# gltP (Proton/glutamate-aspartate symporter), Escherichia coli [P21345]

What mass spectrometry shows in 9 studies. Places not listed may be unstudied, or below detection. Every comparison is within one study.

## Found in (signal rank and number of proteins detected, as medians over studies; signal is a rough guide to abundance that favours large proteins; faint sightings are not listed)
• cultured cells  #1300 of 2400 (5 studies, 920 to 1800)

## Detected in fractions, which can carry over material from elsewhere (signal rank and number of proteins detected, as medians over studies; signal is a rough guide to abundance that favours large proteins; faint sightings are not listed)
• cultured cells, membrane vesicles, gradient fraction 4  #360 of 2000 (1 study)
• cultured cells, membrane vesicles, gradient fraction 5  #380 of 2000 (1 study)
• cultured cells, membrane vesicles, gradient fraction 3  #360 of 1600 (1 study)
• cultured cells, membrane vesicles, gradient fraction 6  #460 of 2000 (1 study)
• cultured cells, membranes  #550 of 2000 (1 study)
• cultured cells, membrane vesicles, gradient fraction 7  #590 of 2000 (1 study)

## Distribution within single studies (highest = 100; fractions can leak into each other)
• fractions of cultured cells: membrane vesicles, gradient fraction 4 100, membrane vesicles, gradient fraction 3 85, membrane vesicles, gradient fraction 5 85, membrane vesicles, gradient fraction 6 64, down to membrane vesicles 28

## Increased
• editing-deficient IleRS vs wild-type IleRS, both with clpB deletion and valine added, in Escherichia coli K-12 cells: 4.9× (n=4)
• editing-deficient IleRS vs wild-type IleRS, both with clpB deletion and norvaline added, in Escherichia coli K-12 cells: 4.5× (n=4)
• valine added vs no addition, editing-deficient IleRS with clpB deletion, in Escherichia coli K-12 cells: 4.4× (n=4)
• norvaline added vs no addition, editing-deficient IleRS with clpB deletion, in Escherichia coli K-12 cells: 4.2× (n=4); this study has 2 more such comparisons
• aerobic vs anaerobic growth, wild type, in uropathogenic Escherichia coli CFT073 cells grown in MOPS glucose minimal medium: 1.7× (n=3)
• exponential phase vs lag phase, in Escherichia coli K-12 DH5α cells grown in M9LB medium: 1.5× (n=3)
• hfq deletion vs wild type, in Escherichia coli K-12 MG1655 cells grown in Gutnick minimal medium and nitrogen-starved for 24 h: 16× (n=3)

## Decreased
• fur deletion vs wild type, anaerobic growth, in uropathogenic Escherichia coli CFT073 cells grown in MOPS glucose minimal medium: 2.4× (n=3)
• aerobic vs anaerobic growth, wild type, in Escherichia coli K-12 MG1655 cells grown in MOPS glucose minimal medium: 3.8× (n=3)
• early stationary phase vs exponential phase, in Escherichia coli K-12 DH5α cells grown in M9LB medium: 2.6× (n=3)
• nitroxoline-resistant mutant M1 vs wild type, in Escherichia coli ATCC 25922 grown to early stationary phase in Mueller-Hinton broth: quantified only in wild type (n=4)
• tolC ybjP double deletion vs wild type, exponential phase, in Escherichia coli BW25113 cells grown in Mueller Hinton broth, exponential phase: 8.6× (n=3)